**Homo sapiens Small ribosomal subunit protein eS6 (RPS6) [P62753] (entries 1 to 295 of 1475)**

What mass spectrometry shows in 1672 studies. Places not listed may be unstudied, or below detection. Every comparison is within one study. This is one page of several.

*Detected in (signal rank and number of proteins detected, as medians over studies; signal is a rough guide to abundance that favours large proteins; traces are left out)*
* SK-MEL-2 cells; #37 of 6600 (1 study)
* Flp-In T-REx 293 cells; #44 of 8300 (1 study)
* KM12C cells; #41 of 6800 (1 study)
* KM12SM cells; #41 of 6700 (1 study)
* NCI-H660 cells; #52 of 9500 (1 study)
* trophectoderm-like cells; #55 of 8600 (1 study)
* LPS141 cells; #50 of 6600 (1 study)
* QBI-293 cells; #54 of 7000 (1 study)
* JHOC-5 cells; #54 of 6900 (2 studies, 36 to 72)
* SEM cells; #63 of 8100 (1 study)
* kidney endothelial cells; #68 of 8500 (1 study)
* HEK293A cells; #49 of 4400 (1 study)
* brain endothelial cells; #69 of 8500 (1 study)
* HD-MB03 cells; #50 of 4300 (2 studies, 49 to 52)
* BLM cells; #72 of 7700 (1 study)
* AML blasts; #62 of 5800 (2 studies, 17 to 110)
* lung endothelial cells; #78 of 8500 (1 study)
* MD55A3 cells; #76 of 7700 (1 study)
* SK-N-BE(2)-C cells; #60 of 4700 (1 study)
* SK-MEL-147 cells; #81 of 8000 (1 study)
* blood outgrowth endothelial cells; #84 of 8300 (1 study)
* ES-2 cells; #64 of 4800 (1 study)
* iPSC-derived midbrain progenitor cells; #77 of 6700 (1 study)
* liver endothelial cells; #90 of 8400 (1 study)
* aortic smooth muscle cells; #72 of 5300 (1 study)
* IGROV1 cells; #73 of 5200 (1 study)
* iPSC-derived cardiomyocyte differentiation culture; #69 of 4400 (1 study)
* limbal epithelial stem cells; #68 of 4100 (1 study)
* SCC61 cells; #63 of 3300 (1 study)
* NIH:OVCAR-3 cells; #77 of 4900 (1 study)
* olfactory neuroepithelial cells; #61 of 2900 (1 study)
* H441 cells; #99 of 7600 (3 studies, 95 to 680)
* MFM223 and MDA-MB-231 cells; #95 of 6900 (1 study)
* HEK293 Flp-In cells; #110 of 8400 (1 study)
* hCMEC/D3 cells; #87 of 5500 (2 studies, 38 to 140)
* LUHMES cells; #81 of 4700 (2 studies, 69 to 93)
* lung adenocarcinoma cells; #90 of 5600 (3 studies, 79 to 260)
* Flp-In 293 cells; #110 of 7700 (1 study)
* LS180 cells; #130 of 11000 (1 study)
* cardiac endothelial cells; #110 of 8400 (1 study)
* DAOY cells; #95 of 5900 (2 studies, 79 to 110)
* rectal cancer; #79 of 4000 (1 study)
* OVSAHO cells; #90 of 5000 (1 study)
* gingival fibroblasts (Homo sapiens with Human alphaherpesvirus 1); #93 of 5200 (1 study)
* colorectal adenoma; #96 of 5200 (2 studies, 92 to 99)
* iPSC-derived endothelial cells; #110 of 6700 (1 study)
* CaOV3 cells; #95 of 5000 (1 study)
* A2780 cells; #110 of 6100 (4 studies, 47 to 560)
* Merkel cell carcinoma xenograft tumor (Homo sapiens with Mus musculus); #140 of 11000 (1 study)
* mature scar; #52 of 1400 (1 study)
* neural stem cells; #130 of 8400 (2 studies, 56 to 200)
* C3A cells; #84 of 3400 (1 study)
* DU145 cells; #110 of 6200 (2 studies, 64 to 160)
* AC16 cells; #120 of 6500 (2 studies, 110 to 120)
* cholangiocytes; #120 of 7500 (1 study)
* SNU-387 cells; #120 of 6300 (2 studies, 80 to 150)
* KURAMOCHI cells; #100 of 5100 (1 study)
* LNCaP AI cells; #120 of 6700 (1 study)
* CD8+ CAR-T cells; #120 of 6400 (1 study)
* aortic endothelial cells; #120 of 6100 (2 studies, 82 to 160)
* intermediate monocytes; #97 of 4100 (1 study)
* pluripotent stem cells; #110 of 5600 (1 study)
* iPSC-derived neurons; #130 of 6800 (6 studies, 24 to 440)
* A375R cells; #120 of 5600 (1 study)
* epithelial cells; #84 of 2900 (1 study)
* IMR-90 cells; #140 of 7500 (1 study)
* NLF cells; #95 of 3600 (1 study)
* HT-1080 cells; #110 of 5000 (5 studies, 68 to 400)
* H9 embryonic stem cells; #110 of 4600 (1 study)
* induced pluripotent stem cells; #140 of 7000 (20 studies, middle half 120 to 230)
* hematopoietic stem cells; #96 of 3500 (1 study)
* NBL-S cells; #100 of 3900 (1 study)
* LN-18 cells; #78 of 2300 (1 study)
* KM12 cells; #120 of 5500 (2 studies, 73 to 170)
* placental villi; #94 of 3200 (1 study)
* metastatic pancreatic ductal adenocarcinoma tumor; #140 of 7000 (1 study)
* SK-MEL-239 cells; #110 of 4700 (1 study)
* PC-3 and PC-3M cells; #86 of 2600 (1 study)
* embryo; #58 of 1200 (1 study)
* WM239A cells; #140 of 7200 (1 study)
* 143B cells; #110 of 4500 (1 study)
* AGS cells; #120 of 5300 (3 studies, 63 to 170)
* liver sinusoidal endothelial cells; #140 of 6800 (1 study)
* MV4-11 cells; #140 of 6300 (6 studies, 74 to 250)
* lung alveoli; #72 of 1700 (1 study)
* iPSC-derived cardiac cells; #140 of 6800 (1 study)
* prostate cancer cells; #120 of 4500 (4 studies, 46 to 400)
* VL-17A cells; #140 of 6100 (1 study)
* cultured cancer cells; #160 of 8300 (1 study)
* neuroepithelial stem cells; #100 of 3200 (1 study)
* T-REx-293 cells; #150 of 7100 (2 studies, 99 to 210)
* GSC456 glioblastoma stem cells; #150 of 7000 (1 study)
* EA.hy926 cells; #160 of 7900 (2 studies, 110 to 220)
* NCI-H2030 cells; #140 of 5600 (2 studies, 52 to 220)
* A549 cells (Homo sapiens with Influenza A virus); #160 of 7100 (4 studies, 150 to 280)
* SK-MEL-28 cells; #160 of 7000 (2 studies, 68 to 240)
* embryoid bodies; #160 of 7200 (1 study)
* kidney tubules; #130 of 5000 (1 study)
* Ramos cells; #130 of 4500 (5 studies, 52 to 430)
* CD4+CCR6+ T cells; #130 of 5000 (1 study)
* A375 cells; #140 of 5600 (16 studies, middle half 120 to 200)
* SW480 cells; #150 of 6500 (9 studies, middle half 63 to 190)
* KMS-34 cells; #130 of 4700 (1 study)
* maternal-fetal contact region; #68 of 1200 (1 study)
* HK-2 cells; #130 of 4600 (2 studies, 120 to 150)
* tumor pericytes; #150 of 5600 (1 study)
* Huh7 cells (Homo sapiens with MERS coronavirus); #160 of 6900 (1 study)
* HMEC-1 cells; #110 of 3300 (1 study)
* placental villi (Homo sapiens with Zika virus); #110 of 3200 (1 study)
* lymphoma cell lines; #190 of 9100 (1 study)
* skin organoid epidermis; #170 of 7100 (1 study)
* HAP1 cells; #170 of 7000 (12 studies, middle half 98 to 280)
* JeKo-1 cells; #150 of 5500 (1 study)
* microglia; #170 of 7200 (1 study)
* nasal epithelium ALI culture (Homo sapiens with Severe acute respiratory syndrome coronavirus 2); #130 of 4300 (1 study)
* MelJuSo cells; #140 of 5000 (2 studies, 140 to 150)
* endothelial colony forming cells; #190 of 8300 (1 study)
* Huh7 cells; #170 of 6500 (14 studies, middle half 130 to 290)
* HT-29 cells; #180 of 7100 (6 studies, 58 to 230)
* prostate cancer organoids; #180 of 7100 (1 study)
* NCI-H1650 cells; #120 of 3300 (1 study)
* NT2-D1 cells; #150 of 4800 (1 study)
* HUVEC; #170 of 6000 (7 studies, 98 to 500)
* hESC-derived organoids; #180 of 7200 (1 study)
* imBMEP-A cells; #130 of 3500 (1 study)
* luminal progenitor cells; #160 of 5800 (1 study)
* mobilized peripheral blood CD34+ cells; #200 of 8300 (1 study)
* HepG2 cells; #160 of 5800 (21 studies, middle half 140 to 370)
* K562 cells; #170 of 5900 (24 studies, middle half 82 to 410)
* SW620 cells; #150 of 5000 (6 studies, 35 to 360)
* Panc 10.05 cells; #160 of 5500 (1 study)
* Jurkat cells; #150 of 5000 (20 studies, middle half 110 to 320)
* RCC4 cells; #170 of 6300 (1 study)
* SCC-25 cells; #120 of 3300 (1 study)
* HCC827 cells; #150 of 4500 (2 studies, 27 to 260)
* peripheral blood leukocytes; #140 of 4100 (1 study)
* H460 cells; #150 of 4800 (2 studies, 65 to 240)
* T cells; #140 of 3700 (7 studies, 66 to 650)
* THP-1 cells (Homo sapiens with Semliki Forest virus); #160 of 4900 (1 study)
* differentiated neural progenitor cells; #170 of 5900 (1 study)
* nasal epithelium ALI culture; #150 of 4300 (1 study)
* SD-1 cells; #170 of 5700 (1 study)
* MM.1S cells; #170 of 5600 (8 studies, middle half 130 to 300)
* RKO cells; #160 of 5200 (9 studies, middle half 90 to 210)
* H292 cells; #94 of 1700 (1 study)
* BE(2)-C cells; #170 of 5400 (2 studies, 160 to 180)
* HEL cells; #170 of 5500 (1 study)
* OCI cells; #130 of 2900 (1 study)
* HaCaT cells (Homo sapiens with Human alphaherpesvirus 1); #180 of 5800 (1 study)
* astrocytes (Homo sapiens with Human immunodeficiency virus 1 with Severe acute respiratory syndrome coronavirus 2); #180 of 5600 (1 study)
* fibroblasts (Homo sapiens with human cytomegalovirus); #190 of 6600 (1 study)
* HEK293T cells (Homo sapiens with Human immunodeficiency virus 1); #67 of 800 (1 study)
* exocrine pancreas; #180 of 5800 (2 studies, 150 to 220)
* OECM-1 cells; #200 of 6700 (1 study)
* HEK293T cells (Homo sapiens with Human immunodeficiency virus 2); #69 of 820 (1 study)
* NCI-H1975 cells; #180 of 5500 (2 studies, 110 to 250)
* leukemic stem/progenitor cells; #220 of 7800 (1 study)
* 1321N1 cells; #250 of 11000 (1 study)
* HEK293 cells; #180 of 5400 (53 studies, middle half 130 to 290)
* brain organoids (Homo sapiens with Oropouche virus); #180 of 5200 (1 study)
* SW1990 cells; #210 of 7000 (1 study)
* CD34+ hematopoietic stem/progenitor cells; #210 of 7000 (1 study)
* BJ-5ta cells; #200 of 6400 (1 study)
* gastric cancer cell lines; #220 of 7500 (1 study)
* hepatic stellate cells; #200 of 6400 (1 study)
* OCI-AML5 cells; #200 of 5900 (1 study)
* B cells; #140 of 2900 (3 studies, 40 to 820)
* hTERT-BJ-5ta fibroblasts; #120 of 2300 (1 study)
* trophectoderm stem cells; #140 of 3000 (1 study)
* CD34+ bone marrow cells; #160 of 4100 (1 study)
* Huh7 cells (Homo sapiens with Dengue virus); #110 of 1800 (1 study)
* astrocytes; #160 of 4000 (3 studies, 140 to 1600)
* neural progenitor cells; #180 of 4700 (4 studies, 60 to 1000)
* OCI-AML2 cells; #190 of 5200 (2 studies, 150 to 230)
* LS174T cells; #180 of 4700 (2 studies, 68 to 290)
* melanoma tumor; #140 of 2700 (1 study)
* SK-BR-3 cells; #200 of 5600 (3 studies, 130 to 940)
* MOLM-13 cells; #190 of 4800 (4 studies, 82 to 270)
* SH-SY5Y cells; #230 of 7100 (16 studies, middle half 150 to 500)
* low-grade serous ovarian cancer cells; #160 of 3400 (1 study)
* differentiated neurons; #150 of 3200 (1 study)
* UMRC-2 cells; #130 of 2400 (1 study)
* HUVEC-CS cells; #210 of 5900 (1 study)
* OCI-AML3 cells; #180 of 4300 (3 studies, 170 to 310)
* WPMY-1 cells; #150 of 3100 (1 study)
* low-grade serous ovarian carcinoma cell lines; #200 of 5500 (1 study)
* SCC13 cells; #180 of 4400 (1 study)
* naive B cells; #160 of 3300 (2 studies, 110 to 210)
* SKOV3-IP1 cells; #220 of 6300 (1 study)
* ChiPS4 cells; #170 of 3900 (1 study)
* iPSC-derived astrocytes (Homo sapiens with JC polyomavirus); #240 of 7600 (1 study)
* U1 cells (Homo sapiens with Human immunodeficiency virus 1); #230 of 6400 (1 study)
* astrocytes (Homo sapiens with Severe acute respiratory syndrome coronavirus 2); #210 of 5600 (1 study)
* UT-7 cells; #220 of 5900 (1 study)
* MCF10A cells; #170 of 3400 (11 studies, middle half 120 to 210)
* adipose-derived stem cells; #160 of 3100 (1 study)
* SUP-T1 cells; #150 of 2700 (2 studies, 80 to 220)
* MOLT-16 cells; #170 of 3400 (1 study)
* KG-1 cells; #220 of 6000 (1 study)
* pancreas; #170 of 3600 (6 studies, 78 to 1300)
* gingival epithelial cells; #97 of 1100 (1 study)
* pericytes; #230 of 6500 (1 study)
* HBEC3-KT cells; #200 of 4600 (1 study)
* SK-HEP-1 cells; #170 of 3600 (1 study)
* fibroblasts; #220 of 5700 (6 studies, 93 to 780)
* liver metastasis; #240 of 7000 (1 study)
* melanoma; #250 of 7300 (3 studies, 180 to 480)
* AML cells; #220 of 5800 (4 studies, 44 to 360)
* HSC-6 cells; #170 of 3200 (1 study)
* H4 neuroglioma cells; #180 of 3500 (1 study)
* SIG-M5 cells; #230 of 5800 (1 study)
* colon cancer cells; #240 of 6100 (1 study)
* U-937 cells; #210 of 4900 (7 studies, 140 to 290)
* RD cells; #270 of 7700 (2 studies, 250 to 280)
* ERα-CALUX cells; #210 of 4700 (1 study)
* H226 cells; #170 of 3100 (1 study)
* SKM-1 cells; #240 of 6000 (1 study)
* pancreatic neuroendocrine neoplasm; #260 of 7000 (1 study)
* SeAx cells; #180 of 3500 (1 study)
* SK-N-BE(2) cells; #250 of 6600 (2 studies, 170 to 330)
* H1688 cells; #140 of 2200 (1 study)
* peripheral blood leukemia cells; #230 of 5600 (3 studies, 120 to 290)
* A549 cells; #240 of 6100 (32 studies, middle half 150 to 350)
* KGN cells; #200 of 4100 (3 studies, 200 to 360)
* EOL-1 cells; #240 of 5900 (1 study)
* NCI-H23 cells; #230 of 5400 (2 studies, 140 to 310)
* mesenchymal stem cells; #220 of 4800 (4 studies, 86 to 280)
* HPNE cells; #220 of 4900 (1 study)
* SUM159PT cells; #230 of 5600 (6 studies, 130 to 830)
* H1299 cells; #270 of 7300 (3 studies, 66 to 650)
* HL-60 cells; #210 of 4600 (6 studies, 52 to 700)
* AMO-1 cells; #200 of 3900 (2 studies, 67 to 330)
* iPSC-derived dopaminergic neurons; #300 of 8800 (1 study)
* Panc-1 cells; #240 of 5600 (8 studies, middle half 160 to 340)
* Burkitt lymphoma tumor; #220 of 4900 (1 study)
* BEAS-2B cells; #160 of 2500 (3 studies, 74 to 460)
* HEL92.1.7 cells; #250 of 5800 (1 study)
* coronary artery endothelial cells; #200 of 3900 (4 studies, 110 to 660)
* CD4+ CAR-T cells; #230 of 5100 (1 study)
* ovarian tumor; #280 of 7300 (3 studies, 110 to 490)
* 22Rv1 cells; #230 of 5100 (9 studies, middle half 130 to 320)
* HEK293T cells; #230 of 4900 (49 studies, middle half 140 to 340)
* head and neck squamous cell carcinoma tumor; #310 of 9200 (1 study)
* LP-1 cells; #300 of 8100 (1 study)
* A549-ACE2 cells (Homo sapiens with Severe acute respiratory syndrome-related coronavirus); #250 of 5700 (1 study)
* OPM-2 cells; #300 of 8100 (1 study)
* dermal fibroblasts; #240 of 5300 (10 studies, middle half 150 to 320)
* tumor; #260 of 6200 (1 study)
* PLB-985 cells; #260 of 5900 (1 study)
* 293T cells (Homo sapiens with Severe acute respiratory syndrome coronavirus 2); #290 of 7600 (1 study)
* A549-ACE2 cells (Homo sapiens with Severe acute respiratory syndrome coronavirus 2); #250 of 5700 (3 studies, 250 to 470)
* embryonic stem cells; #280 of 7100 (6 studies, 130 to 690)
* RS4;11 cells; #260 of 5800 (1 study)
* MUTZ-3 cells; #220 of 4200 (1 study)
* Huh7 cells (Homo sapiens with Zika virus); #140 of 1800 (1 study)
* HSMM-C3 cells; #220 of 4100 (1 study)
* SK-N-SH cells (Homo sapiens with Severe acute respiratory syndrome coronavirus 2); #230 of 4600 (1 study)
* HK-2 cells (Homo sapiens with Severe acute respiratory syndrome coronavirus 2); #220 of 4300 (1 study)
* peripheral blood AML blasts; #250 of 5500 (1 study)
* A549-ACE2 cells; #260 of 5700 (3 studies, 230 to 440)
* N/TERT keratinocytes; #230 of 4700 (1 study)
* CuFi-5 cells; #210 of 3700 (1 study)
* A1847 cells; #230 of 4400 (1 study)
* EGI-1 cells; #260 of 5800 (1 study)
* brainstem organoids; #190 of 3000 (1 study)
* exocrine pancreas parenchyma; #170 of 2500 (1 study)
* HCT116 cells; #250 of 5100 (34 studies, middle half 170 to 380)
* JSQ-3 cells; #200 of 3300 (1 study)
* DLD-1 cells; #220 of 3800 (9 studies, middle half 180 to 230)
* skin tumor; #210 of 3500 (2 studies, 150 to 260)
* dentate gyrus; #240 of 4900 (1 study)
* meibomian gland carcinoma cells; #220 of 3800 (1 study)
* THP-1 cells; #230 of 4400 (20 studies, middle half 160 to 360)
* KYSE-270 cells; #320 of 8300 (1 study)
* OV81.2 cells; #300 of 7200 (1 study)
* endometrial organoids; #120 of 1100 (1 study)
* induced hepatocytes; #270 of 5900 (1 study)
* Ishikawa cells; #260 of 5400 (2 studies, 240 to 280)
* Mono-Mac-6 cells; #280 of 6000 (1 study)
* blastocyst; #270 of 5800 (1 study)
* HCC1937 cells; #230 of 4100 (1 study)
* RPE1 cells; #200 of 3000 (6 studies, 71 to 300)
* OKF6/TERT1 cells; #230 of 4100 (1 study)
* HFFF2 cells (Homo sapiens with Human betaherpesvirus 5); #300 of 6800 (1 study)
* KG-1a cells; #280 of 6000 (1 study)
* WM989-A6-G3 cells; #61 of 280 (1 study)
* H4 cells; #260 of 5100 (1 study)
* MDA-MB-231 cells; #230 of 4200 (39 studies, middle half 180 to 390)
* OE19 cells; #210 of 3200 (1 study)
* SK-OV-3 cells; #210 of 3400 (6 studies, 71 to 500)
* CCRF-CEM cells; #220 of 3600 (1 study)
* SU.86.86 cells; #330 of 7900 (1 study)
* umbilical vein endothelial cells; #240 of 4100 (6 studies, 60 to 600)
* ME-1 cells; #280 of 5800 (1 study)
* activated CD4+ T cells; #220 of 3400 (1 study)